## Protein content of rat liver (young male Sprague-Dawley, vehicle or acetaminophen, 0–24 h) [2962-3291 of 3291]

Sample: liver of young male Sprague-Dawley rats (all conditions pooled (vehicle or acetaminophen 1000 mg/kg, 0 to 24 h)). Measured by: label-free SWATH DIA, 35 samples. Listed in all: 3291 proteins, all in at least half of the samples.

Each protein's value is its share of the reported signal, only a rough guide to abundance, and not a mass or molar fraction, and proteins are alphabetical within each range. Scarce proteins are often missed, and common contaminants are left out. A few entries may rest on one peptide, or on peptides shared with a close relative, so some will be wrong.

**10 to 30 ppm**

- A2m
- Aasdhppt
- Abcb1
- Acsl3
- Actr1b
- Acyp1
- Adpgk
- Aga
- Akr1c15
- Alox15
- Amdhd2
- Angptl6
- Ap1g2
- Arf4
- Arfip1
- Arhgef7
- Arl2
- Arpin
- Arpp19
- Ascc1
- Atad2b
- Atp1b3
- Aven
- Bsdc1
- Bst2
- Bud31
- Bysl
- Bzw2
- Cc2d1b
- Cds2
- Cep192
- Cert1
- Chp1
- Cmtr1
- Col4a2
- Colgalt1
- Commd10
- Coro1a
- Creb1
- Crnkl1
- Crym
- Csnk2a1
- Csnk2a2
- Ctdp1
- Cybc1
- Cygb
- Cyp2j3
- D3Z9G3, 60S ribosomal protein L21
- D4A1Z2, KOW domain-containing protein
- Daam1
- Dazap1
- Dcakd
- Dhrs7b
- Dnajc10
- Dock9
- Dpep1
- Dysf
- Emc2
- Errfi1
- Exoc5
- Exosc1
- Exosc5
- F2
- Fam107b
- Fam49b
- Fam83h
- Fam98a
- Farp1
- Fars2
- Fbln5
- Fhit
- Flot2
- Fmo4
- Fuca1
- Fxn
- Gadd45gip1
- Gfm2
- Gmfg
- Gna11
- Gnai3/Gnai1
- Gnl3
- Gpt2
- Grsf1
- Gtf2i
- Gtpbp1
- Gucy1a1
- Gxylt1
- Gyg1
- Hbq1b
- Hpgds
- Ifit3
- Impa2
- Ints6
- Irak4
- Isyna1
- Itpr1
- Klhl9
- Kng1
- Kpna6
- Lama4
- Lbr
- Lcat
- Lclat1
- Lcp1
- Lipc
- Lman2l
- LOC100911027
- LOC103689978
- LOC103694865
- LOC500684
- LOC681410
- Lsm3
- Lsm6
- Map1
- Mapk9
- Mapre1
- Marcksl1
- Mat2a
- Mau2
- Mgrn1
- Mipep
- Mmgt1
- Mpv17
- Mre11
- Mrpl17
- Mrpl39
- Mrpl53
- Mrps15
- Mrps28
- Mrps30
- Mtrf1l
- Ndufaf4
- Ndufaf6
- Ndufb6
- Nid2
- Nifk
- Nmi
- Nnmt
- Nup160
- Oxsr1
- Pcf11
- Pes1
- Pgam5
- Phactr4
- Phldb2
- Pkm
- Plpp3
- Plxnb1
- Pofut1
- Ppfibp2
- Ppp1cb
- Ppp3ca
- Prelid1
- Prkaca
- Prkca
- Ptprj
- Pts
- Q642A4, UPF0598 protein C8orf82 homolog
- Ranbp3
- Rap1gds1
- Rasa1
- Rdh5
- Renbp
- RGD1561590
- Rheb
- Rhog
- Riok2
- Rpp25l
- Rptor
- Serpinf1
- Sf3a2
- Sidt2
- Sirpa
- Slc16a7
- Slc2a9
- Slc43a3
- Snap29
- Snw1
- Snx12
- Srgap2
- Srp19
- Ssrp1
- St3gal6
- Stk11ip
- Stk24
- Strn3
- Stx7
- Stxbp2
- Tapbp
- Tarbp2
- Tbrg4
- Terf2ip
- Tm9sf2
- Tomm34
- Tomm6
- Triap1
- Trim21
- Tsfm
- Tsnax
- Ttll3
- Tuba3a
- Txlng
- Tyw1
- Ube2i
- Usp10
- Utp14a
- Vbp1
- Wbp11
- Xpo4
- Zcchc8
- Zfp207

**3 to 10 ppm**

- AABR07071101.1
- Abca1
- Abcg2
- Arvcf
- Asrgl1
- Atp6v0a1
- Ccdc138
- Ccdc141
- Ccdc25
- Cfdp1
- Cideb
- Cog7
- Commd3
- Commd4
- Coq8b
- Cpb2
- Ctdsp1
- Dag1
- Ddx3
- Dhx29
- Efhd2
- Ehd2
- Elmo1
- Eps15l1
- Ermp1
- Exoc3
- Exosc2
- Faf2
- Fbxo6
- Fpgs
- Gabarapl2
- Galns
- Gar1
- Gla
- Gucy1b1
- Hnf4a
- Hs1bp3
- Ibtk
- Idnk
- Inip
- Ipo8
- Irgq
- Itga2b
- Jagn1
- Klc1
- Larp4
- Lgals3
- LOC683897
- Maged1
- Mapk14
- Mcm3
- Mcm7
- Mcrip2
- Mettl1
- Mocs1
- Mrpl13
- Mtx1
- Nadsyn1
- Necap1
- Nubp2
- Nup85
- Ostc
- Pdzd11
- Pfdn5
- Phka1
- Pign
- Plcg1
- Polr2d
- Prorp
- Ptcd1
- Pyurf
- Rae1
- Rfk
- RGD1564804
- RGD1597339
- Rnase4
- Rnf181
- Rps6ka3
- Rsl1d1l1
- S100a9
- Slc44a1
- Smarcd2
- Snrpe
- Snx9
- Srcap
- Srp9
- Srsf11
- Susd2
- Sympk
- Tex2
- Tmem135
- Tmem167a
- Tmem176b
- Tomm22
- Tsc22d1
- Ttgn1
- U2surp
- Uap1l1
- Ube2h
- Ube4a
- Ube4b
- Uchl5
- Ulk1
- Usp19
- Vac14
- Vps26c
- Vps28
- Vps36
- Vwf
- Washc1
- Yap1
- Ythdc2
- Ythdf1
- Znf622

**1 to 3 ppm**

- Csnk1e
- Epb41l5
- Nop16
- Ptms
- Rab35